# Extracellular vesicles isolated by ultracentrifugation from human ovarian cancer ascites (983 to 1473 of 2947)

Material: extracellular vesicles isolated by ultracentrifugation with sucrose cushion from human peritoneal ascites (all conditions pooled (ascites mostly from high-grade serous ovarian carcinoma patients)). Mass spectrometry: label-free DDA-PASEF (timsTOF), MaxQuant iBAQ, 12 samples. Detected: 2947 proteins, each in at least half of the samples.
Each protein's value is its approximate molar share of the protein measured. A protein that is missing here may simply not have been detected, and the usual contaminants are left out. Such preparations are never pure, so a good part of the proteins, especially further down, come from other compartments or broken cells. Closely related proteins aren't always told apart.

| Rank | Gene | Share (ppm) | Found in |
| --- | --- | --- | --- |
| 983 | HLA-DRB1 | 58 | 11/12 |
| 984 | L3HYPDH | 57 | 6/12 |
| 985 | DNASE1L1 | 57 | 11/12 |
| 986 | LIMS1 | 57 | 12/12 |
| 987 | SCAMP3 | 57 | 12/12 |
| 988 | TGOLN2 | 57 | 12/12 |
| 989 | HLA-DQB1 | 57 | 8/12 |
| 990 | OLA1 | 57 | 12/12 |
| 991 | CISD1 | 57 | 9/12 |
| 992 | PEA15 | 57 | 12/12 |
| 993 | P4HA1 | 57 | 12/12 |
| 994 | MESD | 57 | 11/12 |
| 995 | C2 | 57 | 12/12 |
| 996 | CORO1C | 57 | 12/12 |
| 997 | MRGPRF | 56 | 9/12 |
| 998 | GALNT2 | 56 | 12/12 |
| 999 | CD46 | 56 | 12/12 |
| 1000 | RPS15A | 56 | 11/12 |
| 1001 | NIBAN1 | 56 | 12/12 |
| 1002 | MITD1 | 56 | 6/12 |
| 1003 | PICALM | 56 | 12/12 |
| 1004 | ACO1 | 56 | 12/12 |
| 1005 | VPS35 | 56 | 12/12 |
| 1006 | AKR7A2 | 55 | 10/12 |
| 1007 | FKBP4 | 55 | 12/12 |
| 1008 | GPRC5C | 55 | 12/12 |
| 1009 | GPX1 | 55 | 11/12 |
| 1010 | IGHV3-33 | 55 | 11/12 |
| 1011 | RDH11 | 55 | 11/12 |
| 1012 | MTAP | 55 | 12/12 |
| 1013 | SPTAN1 | 55 | 12/12 |
| 1014 | FKBP2 | 55 | 10/12 |
| 1015 | TPP1 | 55 | 12/12 |
| 1016 | STK24 | 54 | 12/12 |
| 1017 | LASP1 | 54 | 12/12 |
| 1018 | IGHV2-26 | 54 | 7/12 |
| 1019 | HYOU1 | 54 | 12/12 |
| 1020 | MFAP2 | 54 | 11/12 |
| 1021 | SPARC | 54 | 10/12 |
| 1022 | TMEM33 | 54 | 12/12 |
| 1023 | IGKV3-7 | 54 | 7/12 |
| 1024 | MAGT1 | 54 | 9/12 |
| 1025 | RPS27/RPS27L | 54 | 10/12 |
| 1026 | SLC30A7 | 54 | 11/12 |
| 1027 | SPPL2A | 53 | 12/12 |
| 1028 | CNPY3 | 53 | 10/12 |
| 1029 | PLXDC2 | 53 | 12/12 |
| 1030 | AP2A2 | 53 | 12/12 |
| 1031 | PSAP | 53 | 12/12 |
| 1032 | ARF4 | 53 | 11/12 |
| 1033 | LYPLA2 | 53 | 12/12 |
| 1034 | LYZ | 53 | 11/12 |
| 1035 | DNAJA1 | 53 | 12/12 |
| 1036 | MYH10 | 53 | 12/12 |
| 1037 | MRC1 | 53 | 12/12 |
| 1038 | SRPRB | 52 | 12/12 |
| 1039 | PSMA1 | 52 | 11/12 |
| 1040 | RPS24 | 52 | 10/12 |
| 1041 | SLC38A2 | 52 | 11/12 |
| 1042 | APOM | 52 | 9/12 |
| 1043 | CD180 | 52 | 12/12 |
| 1044 | PSMD2 | 51 | 12/12 |
| 1045 | RAB5A | 51 | 8/12 |
| 1046 | PRKCB | 51 | 12/12 |
| 1047 | GSTM3 | 51 | 12/12 |
| 1048 | SAR1A | 51 | 12/12 |
| 1049 | DLG1 | 51 | 12/12 |
| 1050 | TMED4 | 51 | 11/12 |
| 1051 | CCT8 | 51 | 12/12 |
| 1052 | STAT3 | 50 | 12/12 |
| 1053 | STIP1 | 50 | 12/12 |
| 1054 | PRXL2A | 50 | 10/12 |
| 1055 | LSR | 50 | 12/12 |
| 1056 | STK10 | 50 | 12/12 |
| 1057 | LRRC59 | 50 | 11/12 |
| 1058 | SCAMP4 | 50 | 10/12 |
| 1059 | RELL1 | 50 | 11/12 |
| 1060 | HNRNPA1/HNRNPA1L2/HNRNPA1L3 | 50 | 12/12 |
| 1061 | VAPB | 49 | 12/12 |
| 1062 | NCKAP1L | 49 | 12/12 |
| 1063 | C5AR1 | 49 | 12/12 |
| 1064 | ALAD | 49 | 10/12 |
| 1065 | FABP5 | 49 | 10/12 |
| 1066 | SELENOT | 49 | 8/12 |
| 1067 | PIP4K2A | 49 | 12/12 |
| 1068 | DDX3X/DDX3Y | 49 | 12/12 |
| 1069 | EPB41L2 | 49 | 12/12 |
| 1070 | TTYH3 | 49 | 12/12 |
| 1071 | PIGS | 49 | 10/12 |
| 1072 | ERGIC2 | 49 | 12/12 |
| 1073 | CNN2 | 49 | 10/12 |
| 1074 | CD8A | 49 | 11/12 |
| 1075 | CRB2 | 49 | 11/12 |
| 1076 | EFEMP1 | 49 | 12/12 |
| 1077 | JAK1 | 49 | 12/12 |
| 1078 | PDCD10 | 48 | 12/12 |
| 1079 | UGGT1 | 48 | 12/12 |
| 1080 | SIRPA | 48 | 12/12 |
| 1081 | PVR | 48 | 12/12 |
| 1082 | EIF6 | 48 | 12/12 |
| 1083 | AHCYL1/AHCYL2 | 48 | 12/12 |
| 1084 | CSRP1 | 48 | 12/12 |
| 1085 | GRHPR | 48 | 11/12 |
| 1086 | PDLIM1 | 48 | 11/12 |
| 1087 | TLR2 | 48 | 12/12 |
| 1088 | CASK | 47 | 12/12 |
| 1089 | RPL37A | 47 | 11/12 |
| 1090 | IGHV1-24 | 47 | 8/12 |
| 1091 | GET3 | 47 | 12/12 |
| 1092 | HNRNPA2B1 | 47 | 11/12 |
| 1093 | VAMP7 | 47 | 12/12 |
| 1094 | SNU13 | 47 | 7/12 |
| 1095 | SLC2A5 | 47 | 10/12 |
| 1096 | SAA2 | 47 | 7/12 |
| 1097 | GGT5 | 47 | 11/12 |
| 1098 | CARHSP1 | 47 | 10/12 |
| 1099 | LAMTOR4 | 47 | 11/12 |
| 1100 | FLNC | 47 | 12/12 |
| 1101 | BTN3A3 | 47 | 11/12 |
| 1102 | MGST2 | 46 | 6/12 |
| 1103 | ATP6V1E1 | 46 | 12/12 |
| 1104 | SEPTIN9 | 46 | 12/12 |
| 1105 | PALS1 | 46 | 12/12 |
| 1106 | SLC46A1 | 46 | 9/12 |
| 1107 | ITGAX | 46 | 12/12 |
| 1108 | RPL18A | 46 | 11/12 |
| 1109 | MAN1A1 | 46 | 12/12 |
| 1110 | TUBA1A/TUBA3D/TUBA3C/… | 46 | 10/12 |
| 1111 | DAGLB | 46 | 12/12 |
| 1112 | RPL12 | 46 | 9/12 |
| 1113 | PTPRCAP | 46 | 8/12 |
| 1114 | TMX4 | 46 | 9/12 |
| 1115 | CLIC3 | 46 | 11/12 |
| 1116 | ALDH1A2 | 45 | 10/12 |
| 1117 | ATP5F1A | 45 | 11/12 |
| 1118 | HSPA4 | 45 | 12/12 |
| 1119 | IGFALS | 45 | 12/12 |
| 1120 | KIF5B | 45 | 12/12 |
| 1121 | YBX1 | 45 | 12/12 |
| 1122 | SEC31A | 45 | 12/12 |
| 1123 | ALCAM | 45 | 11/12 |
| 1124 | LGALS9/LGALS9C/LGALS9B | 45 | 11/12 |
| 1125 | ALDH9A1 | 45 | 12/12 |
| 1126 | FLRT2 | 45 | 11/12 |
| 1127 | BROX | 45 | 10/12 |
| 1128 | CKB | 45 | 10/12 |
| 1129 | VTI1B | 45 | 12/12 |
| 1130 | CHID1 | 45 | 10/12 |
| 1131 | NOTCH2 | 44 | 12/12 |
| 1132 | UPK3B | 44 | 6/12 |
| 1133 | COX6C | 44 | 7/12 |
| 1134 | ARL3 | 44 | 8/12 |
| 1135 | GSR | 44 | 12/12 |
| 1136 | CD34 | 44 | 11/12 |
| 1137 | SNRPD1 | 44 | 9/12 |
| 1138 | SOD2 | 44 | 10/12 |
| 1139 | SCAMP1 | 44 | 12/12 |
| 1140 | KCNAB2 | 44 | 12/12 |
| 1141 | EFR3A | 44 | 12/12 |
| 1142 | RPS28 | 44 | 9/12 |
| 1143 | AARS1 | 44 | 12/12 |
| 1144 | NARS1 | 44 | 12/12 |
| 1145 | HSPD1 | 44 | 12/12 |
| 1146 | SEC63 | 44 | 12/12 |
| 1147 | LILRB1 | 44 | 11/12 |
| 1148 | PECAM1 | 44 | 12/12 |
| 1149 | LHFPL2 | 44 | 9/12 |
| 1150 | YKT6 | 44 | 11/12 |
| 1151 | ZFPL1 | 44 | 11/12 |
| 1152 | EEF1B2 | 44 | 10/12 |
| 1153 | VNN2 | 43 | 12/12 |
| 1154 | NUTF2 | 43 | 11/12 |
| 1155 | ICAM3 | 43 | 11/12 |
| 1156 | EIF3B | 43 | 12/12 |
| 1157 | CAMK2D | 43 | 10/12 |
| 1158 | SLC43A2 | 43 | 12/12 |
| 1159 | ELOB | 43 | 12/12 |
| 1160 | ARHGAP1 | 43 | 12/12 |
| 1161 | GAS1 | 43 | 11/12 |
| 1162 | FMNL1 | 43 | 11/12 |
| 1163 | CADM3 | 43 | 10/12 |
| 1164 | EIF2S3/EIF2S3B | 43 | 12/12 |
| 1165 | FLNB | 43 | 12/12 |
| 1166 | DARS1 | 43 | 12/12 |
| 1167 | RNF170 | 43 | 10/12 |
| 1168 | LNPEP | 42 | 12/12 |
| 1169 | HMGB1 | 42 | 11/12 |
| 1170 | HLA-DMB | 42 | 11/12 |
| 1171 | OTUB1 | 42 | 12/12 |
| 1172 | MTPN | 42 | 11/12 |
| 1173 | YIPF2 | 42 | 10/12 |
| 1174 | RPS3 | 42 | 10/12 |
| 1175 | SACM1L | 42 | 12/12 |
| 1176 | GIPC2 | 42 | 9/12 |
| 1177 | STAT1 | 42 | 12/12 |
| 1178 | PSMC6 | 42 | 11/12 |
| 1179 | HINT1 | 42 | 7/12 |
| 1180 | CCR1 | 42 | 9/12 |
| 1181 | SSR1 | 42 | 7/12 |
| 1182 | PSMB5 | 42 | 12/12 |
| 1183 | IFI30 | 42 | 11/12 |
| 1184 | OCC1 | 42 | 9/12 |
| 1185 | TSPAN6 | 42 | 10/12 |
| 1186 | PAFAH1B2 | 42 | 10/12 |
| 1187 | PTPN6 | 42 | 12/12 |
| 1188 | IGHV1OR15-1 | 42 | 7/12 |
| 1189 | PRTN3 | 41 | 10/12 |
| 1190 | CD2 | 41 | 11/12 |
| 1191 | GSTK1 | 41 | 12/12 |
| 1192 | H6PD | 41 | 12/12 |
| 1193 | DAD1 | 41 | 6/12 |
| 1194 | EIF3F | 41 | 12/12 |
| 1195 | TXNIP | 41 | 10/12 |
| 1196 | MSR1 | 41 | 12/12 |
| 1197 | RAB23 | 41 | 11/12 |
| 1198 | RAB27A | 41 | 12/12 |
| 1199 | PGM2 | 41 | 12/12 |
| 1200 | EEF1D | 41 | 12/12 |
| 1201 | CPN2 | 41 | 12/12 |
| 1202 | TMEM109 | 41 | 8/12 |
| 1203 | ITGA5 | 41 | 12/12 |
| 1204 | RAB22A | 40 | 9/12 |
| 1205 | RPL22 | 40 | 9/12 |
| 1206 | MT-CO3 | 40 | 8/12 |
| 1207 | EMB | 40 | 11/12 |
| 1208 | TSPAN9 | 40 | 11/12 |
| 1209 | CAD | 40 | 12/12 |
| 1210 | ARCN1 | 40 | 12/12 |
| 1211 | TSN | 40 | 12/12 |
| 1212 | ADIPOQ | 40 | 12/12 |
| 1213 | SIGLEC9 | 40 | 12/12 |
| 1214 | SORD | 40 | 11/12 |
| 1215 | IGHV6-1 | 40 | 8/12 |
| 1216 | GOT1 | 40 | 12/12 |
| 1217 | TGFBI | 40 | 12/12 |
| 1218 | NAXE | 40 | 7/12 |
| 1219 | HSD17B4 | 39 | 12/12 |
| 1220 | FYN | 39 | 12/12 |
| 1221 | IGKV6D-21 | 39 | 8/12 |
| 1222 | FGR | 39 | 11/12 |
| 1223 | C16orf54 | 39 | 8/12 |
| 1224 | SKP1 | 39 | 12/12 |
| 1225 | PCBP2 | 39 | 8/12 |
| 1226 | MOB1B/MOB1A | 39 | 10/12 |
| 1227 | FBLN1 | 38 | 12/12 |
| 1228 | CST3 | 38 | 11/12 |
| 1229 | CPB2 | 38 | 10/12 |
| 1230 | DDRGK1 | 38 | 11/12 |
| 1231 | PAICS | 38 | 12/12 |
| 1232 | VPS29 | 38 | 11/12 |
| 1233 | CERS2 | 38 | 11/12 |
| 1234 | ASAH1 | 38 | 12/12 |
| 1235 | IGF2R | 38 | 12/12 |
| 1236 | GABARAP/GABARAPL1 | 38 | 11/12 |
| 1237 | STX5 | 38 | 11/12 |
| 1238 | PDXK | 37 | 12/12 |
| 1239 | TMEM30A | 37 | 10/12 |
| 1240 | DCTN2 | 37 | 12/12 |
| 1241 | DYNC1H1 | 37 | 12/12 |
| 1242 | PRKACA | 37 | 12/12 |
| 1243 | XPO1 | 37 | 12/12 |
| 1244 | RBX1 | 37 | 8/12 |
| 1245 | GNG7 | 37 | 10/12 |
| 1246 | POSTN | 37 | 11/12 |
| 1247 | PROM1 | 37 | 9/12 |
| 1248 | GPX4 | 37 | 10/12 |
| 1249 | CEACAM8 | 37 | 10/12 |
| 1250 | IGLV2-18 | 37 | 6/12 |
| 1251 | SPTLC1 | 37 | 11/12 |
| 1252 | GPC4 | 37 | 12/12 |
| 1253 | PSMD7 | 37 | 11/12 |
| 1254 | ADA | 37 | 12/12 |
| 1255 | SPN | 37 | 9/12 |
| 1256 | DSG2 | 37 | 12/12 |
| 1257 | DPYS | 37 | 9/12 |
| 1258 | DYNLT1 | 36 | 11/12 |
| 1259 | CYB5B | 36 | 12/12 |
| 1260 | RUVBL2 | 36 | 12/12 |
| 1261 | SLC7A5 | 36 | 12/12 |
| 1262 | PABPC1/PABPC3 | 36 | 12/12 |
| 1263 | RPL19 | 36 | 10/12 |
| 1264 | CLPTM1 | 36 | 10/12 |
| 1265 | PIGU | 36 | 11/12 |
| 1266 | VPS37B | 36 | 8/12 |
| 1267 | IGHV3-13 | 36 | 8/12 |
| 1268 | NDUFB9 | 36 | 9/12 |
| 1269 | NOMO1 | 36 | 11/12 |
| 1270 | PTBP1 | 36 | 10/12 |
| 1271 | PSMD5 | 36 | 12/12 |
| 1272 | HLA-F | 36 | 12/12 |
| 1273 | COX6B1 | 36 | 9/12 |
| 1274 | PSMD13 | 36 | 12/12 |
| 1275 | CES1 | 35 | 11/12 |
| 1276 | SPTBN1 | 35 | 12/12 |
| 1277 | TCIRG1 | 35 | 12/12 |
| 1278 | RAB31 | 35 | 9/12 |
| 1279 | XPOT | 35 | 8/12 |
| 1280 | IMPDH2 | 35 | 12/12 |
| 1281 | UQCRFS1/UQCRFS1P1 | 35 | 10/12 |
| 1282 | LSAMP | 35 | 11/12 |
| 1283 | QSOX1 | 35 | 12/12 |
| 1284 | CD3D | 35 | 10/12 |
| 1285 | DBNL | 35 | 11/12 |
| 1286 | HNRNPA3 | 35 | 11/12 |
| 1287 | STX8 | 35 | 12/12 |
| 1288 | CD58 | 35 | 6/12 |
| 1289 | PSMB10 | 35 | 9/12 |
| 1290 | ACLY | 35 | 12/12 |
| 1291 | ITGA2 | 35 | 12/12 |
| 1292 | CFL2 | 35 | 11/12 |
| 1293 | SLC12A7 | 35 | 12/12 |
| 1294 | PACSIN2 | 35 | 12/12 |
| 1295 | ARRDC1 | 35 | 11/12 |
| 1296 | MX1 | 35 | 12/12 |
| 1297 | MASP2 | 35 | 8/12 |
| 1298 | TBCA | 35 | 12/12 |
| 1299 | ERP29 | 35 | 7/12 |
| 1300 | COMMD9 | 34 | 12/12 |
| 1301 | CHMP5 | 34 | 6/12 |
| 1302 | RPS10/RPS10P5 | 34 | 10/12 |
| 1303 | EIF3K | 34 | 11/12 |
| 1304 | S100A14 | 34 | 7/12 |
| 1305 | ERAP1 | 34 | 11/12 |
| 1306 | TUBB6 | 34 | 11/12 |
| 1307 | IGHV3-11 | 34 | 6/12 |
| 1308 | IGKV2-28/IGKV2D-28 | 34 | 8/12 |
| 1309 | ATP5PD | 34 | 10/12 |
| 1310 | WDFY1 | 34 | 12/12 |
| 1311 | BCAT1 | 34 | 9/12 |
| 1312 | PXDN | 33 | 12/12 |
| 1313 | GPSM3 | 33 | 11/12 |
| 1314 | SERPINA4 | 33 | 12/12 |
| 1315 | CAPN5 | 33 | 11/12 |
| 1316 | RAB9A | 33 | 12/12 |
| 1317 | IGHV3-74 | 33 | 7/12 |
| 1318 | PFDN5 | 33 | 10/12 |
| 1319 | EIF3H | 33 | 12/12 |
| 1320 | MAPRE1 | 33 | 11/12 |
| 1321 | SNTB2 | 33 | 12/12 |
| 1322 | SDHA | 33 | 11/12 |
| 1323 | VPS4B | 33 | 12/12 |
| 1324 | ACP2 | 33 | 10/12 |
| 1325 | TNFAIP8 | 33 | 9/12 |
| 1326 | PTGDS | 33 | 6/12 |
| 1327 | APEH | 33 | 12/12 |
| 1328 | CLIC6 | 33 | 9/12 |
| 1329 | TWF1 | 32 | 10/12 |
| 1330 | SOAT1 | 32 | 8/12 |
| 1331 | UCHL1 | 32 | 9/12 |
| 1332 | SELPLG | 32 | 7/12 |
| 1333 | TOLLIP | 32 | 8/12 |
| 1334 | PRKCI | 32 | 11/12 |
| 1335 | AP1B1 | 32 | 12/12 |
| 1336 | SLK | 32 | 12/12 |
| 1337 | CCM2 | 32 | 11/12 |
| 1338 | CD248 | 31 | 12/12 |
| 1339 | UBE2L6 | 31 | 9/12 |
| 1340 | CEACAM1 | 31 | 12/12 |
| 1341 | RAB34 | 31 | 8/12 |
| 1342 | ATP5MG | 31 | 8/12 |
| 1343 | PPP3CA | 31 | 12/12 |
| 1344 | UNC93B1 | 31 | 11/12 |
| 1345 | EIF3I | 31 | 12/12 |
| 1346 | BRI3BP | 31 | 10/12 |
| 1347 | ATP6V0A1 | 31 | 12/12 |
| 1348 | HGS | 31 | 12/12 |
| 1349 | ABI3 | 31 | 11/12 |
| 1350 | ACSL1 | 31 | 11/12 |
| 1351 | TM9SF1 | 31 | 6/12 |
| 1352 | PLCB1 | 30 | 10/12 |
| 1353 | ELOVL5 | 30 | 8/12 |
| 1354 | ITIH3 | 30 | 12/12 |
| 1355 | SARS1 | 30 | 12/12 |
| 1356 | MPZL1 | 30 | 9/12 |
| 1357 | CHMP6 | 30 | 6/12 |
| 1358 | HVCN1 | 30 | 12/12 |
| 1359 | F9 | 30 | 12/12 |
| 1360 | GSTT1 | 30 | 9/12 |
| 1361 | EPS8 | 30 | 12/12 |
| 1362 | ZYX | 30 | 11/12 |
| 1363 | PRAF2 | 30 | 11/12 |
| 1364 | ACP1 | 30 | 7/12 |
| 1365 | ABCA8 | 30 | 10/12 |
| 1366 | LMBRD1 | 30 | 12/12 |
| 1367 | PLSCR4 | 30 | 9/12 |
| 1368 | HSPH1 | 30 | 12/12 |
| 1369 | C3AR1 | 30 | 10/12 |
| 1370 | ELMOD2 | 30 | 8/12 |
| 1371 | IGHV3-43 | 30 | 7/12 |
| 1372 | TMBIM6 | 30 | 9/12 |
| 1373 | TNFAIP8L2 | 30 | 10/12 |
| 1374 | AK1 | 30 | 10/12 |
| 1375 | MANF | 30 | 10/12 |
| 1376 | SEC11C | 30 | 8/12 |
| 1377 | RAB6A | 30 | 9/12 |
| 1378 | DPM1 | 30 | 11/12 |
| 1379 | TMEM176B | 29 | 11/12 |
| 1380 | DHX36 | 29 | 8/12 |
| 1381 | WDR18 | 29 | 9/12 |
| 1382 | H2BC3/H2BC21/H2BC17/… | 29 | 7/12 |
| 1383 | NDRG3 | 29 | 12/12 |
| 1384 | UBE2V1 | 29 | 6/12 |
| 1385 | POFUT1 | 29 | 11/12 |
| 1386 | GSTM2 | 29 | 12/12 |
| 1387 | SLC9A1 | 29 | 12/12 |
| 1388 | ABHD12 | 29 | 9/12 |
| 1389 | TAP1 | 29 | 12/12 |
| 1390 | PITPNA | 29 | 12/12 |
| 1391 | DDT/DDTL | 29 | 11/12 |
| 1392 | RNPEP | 29 | 12/12 |
| 1393 | USP5 | 29 | 12/12 |
| 1394 | ERH | 29 | 8/12 |
| 1395 | GJA1 | 29 | 12/12 |
| 1396 | EIF3E | 29 | 10/12 |
| 1397 | SIGLEC7 | 29 | 10/12 |
| 1398 | ATP5MK | 29 | 7/12 |
| 1399 | EPHB2 | 29 | 12/12 |
| 1400 | FKBP11 | 29 | 6/12 |
| 1401 | DENR | 29 | 11/12 |
| 1402 | ABCC1 | 28 | 12/12 |
| 1403 | CMTM6 | 28 | 7/12 |
| 1404 | PREB | 28 | 11/12 |
| 1405 | DYNLRB1 | 28 | 9/12 |
| 1406 | FAM162A | 28 | 11/12 |
| 1407 | MS4A6A | 28 | 7/12 |
| 1408 | PLOD1 | 28 | 12/12 |
| 1409 | LAIR1 | 28 | 9/12 |
| 1410 | HADHA | 28 | 11/12 |
| 1411 | SLC39A9 | 28 | 6/12 |
| 1412 | ESYT2 | 28 | 12/12 |
| 1413 | SEC61B | 28 | 6/12 |
| 1414 | NRAS | 28 | 6/12 |
| 1415 | CSE1L | 28 | 12/12 |
| 1416 | SLC39A10 | 28 | 12/12 |
| 1417 | SCRN1 | 28 | 10/12 |
| 1418 | HLA-E | 28 | 11/12 |
| 1419 | NECTIN2 | 28 | 10/12 |
| 1420 | TAGLN | 28 | 11/12 |
| 1421 | TMEM14C | 28 | 8/12 |
| 1422 | GIT1 | 28 | 12/12 |
| 1423 | IGKV1D-16 | 28 | 6/12 |
| 1424 | F12 | 28 | 12/12 |
| 1425 | ELOC | 27 | 7/12 |
| 1426 | CD37 | 27 | 9/12 |
| 1427 | ATP6V1H | 27 | 12/12 |
| 1428 | ARL1 | 27 | 11/12 |
| 1429 | HSPG2 | 27 | 12/12 |
| 1430 | PITPNB | 27 | 12/12 |
| 1431 | RARS1 | 27 | 12/12 |
| 1432 | CTNNA2 | 27 | 11/12 |
| 1433 | RARRES2 | 27 | 11/12 |
| 1434 | VPS25 | 27 | 9/12 |
| 1435 | EIF3L | 27 | 12/12 |
| 1436 | BLMH | 27 | 12/12 |
| 1437 | EDC4 | 27 | 12/12 |
| 1438 | USO1 | 27 | 12/12 |
| 1439 | SERINC1 | 26 | 9/12 |
| 1440 | DYNC1I2 | 26 | 12/12 |
| 1441 | ALG1 | 26 | 10/12 |
| 1442 | FRMD8 | 26 | 11/12 |
| 1443 | SLC29A1 | 26 | 11/12 |
| 1444 | PTX3 | 26 | 8/12 |
| 1445 | SMPD3 | 26 | 11/12 |
| 1446 | SRC | 26 | 12/12 |
| 1447 | KPNA4 | 26 | 11/12 |
| 1448 | PI4KA | 26 | 12/12 |
| 1449 | IGHV2-70D | 26 | 6/12 |
| 1450 | HACD2 | 26 | 6/12 |
| 1451 | PA2G4 | 26 | 11/12 |
| 1452 | ECE1 | 26 | 12/12 |
| 1453 | ARPC1A | 26 | 11/12 |
| 1454 | GPC6 | 26 | 12/12 |
| 1455 | NAPRT | 26 | 10/12 |
| 1456 | ATP2A3 | 26 | 10/12 |
| 1457 | TMX3 | 26 | 11/12 |
| 1458 | AIMP2 | 26 | 11/12 |
| 1459 | UQCRB | 26 | 7/12 |
| 1460 | UFSP2 | 26 | 10/12 |
| 1461 | SLC31A1 | 26 | 7/12 |
| 1462 | SUMO4/SUMO2/SUMO3 | 26 | 8/12 |
| 1463 | COL6A3 | 25 | 11/12 |
| 1464 | IGSF8 | 25 | 11/12 |
| 1465 | SLC19A3 | 25 | 8/12 |
| 1466 | SELENOF | 25 | 7/12 |
| 1467 | GNA14 | 25 | 12/12 |
| 1468 | CD5 | 25 | 9/12 |
| 1469 | LPCAT3 | 25 | 10/12 |
| 1470 | LRRC57 | 25 | 11/12 |
| 1471 | OAS2 | 25 | 11/12 |
| 1472 | MEAK7 | 25 | 12/12 |
| 1473 | GPX8 | 25 | 9/12 |